# Arabidopsis thaliana At3g05260 – Glucose and ribitol dehydrogenase homolog 2

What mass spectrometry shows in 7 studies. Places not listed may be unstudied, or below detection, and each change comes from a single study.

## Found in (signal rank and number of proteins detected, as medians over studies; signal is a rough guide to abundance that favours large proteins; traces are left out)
* seed [#35 of 1400 (3 studies, 30 to 43)]
* dry seed [#74 of 2800 (1 study)]

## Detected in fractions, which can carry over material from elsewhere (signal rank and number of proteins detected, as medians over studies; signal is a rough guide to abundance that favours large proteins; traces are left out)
* seed, polysomes [#80 of 5300 (1 study)]
* seed, monosomes [#130 of 6300 (1 study)]
* hypocotyl, cytosol [#610 of 2900 (1 study)]

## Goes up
* Cvi-0 vs Col-0, imbibed seeds, monosomal fraction, in seeds of Arabidopsis thaliana accession Cvi-0 vs seeds of Arabidopsis thaliana accession Col-0: 7.3x (n=3)
* Cvi-0 vs Col-0, imbibed seeds, polysomal fraction, in seeds of Arabidopsis thaliana accession Cvi-0 vs seeds of Arabidopsis thaliana accession Col-0: 6x (n=3)

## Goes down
* YFP-AFP2 overexpression vs Col-0 wild type, in dry seeds of Arabidopsis thaliana: 2.2x (n=3)
* YFP-AFP2 overexpression vs dwa1 dwa2 double mutant, both in dwa1 dwa2 background, in dry seeds of Arabidopsis thaliana: 2.3x (n=3)
* 48 h vs 26 h after imbibition, in seeds of Arabidopsis thaliana Col-0: 4.2x (n=3)
* 72 h vs 48 h after imbibition, in seeds of Arabidopsis thaliana Col-0: 6.7x (n=3)
* imbibed (48 h) vs after-ripened seeds, monosomal fraction, in seeds of Arabidopsis thaliana accession Col-0: 3.2x (n=3)
* imbibed (48 h) vs freshly harvested seeds, polysomal fraction, in seeds of Arabidopsis thaliana accession Col-0: 3.4x (n=3)
* heterozygous uS10c deletion vs wild type, in 3-day-old Arabidopsis thaliana seedlings: 4.5x (n=3)
* bpg2 mutant with heterozygous uS10c deletion vs wild type, in 3-day-old Arabidopsis thaliana seedlings: 2x (n=3)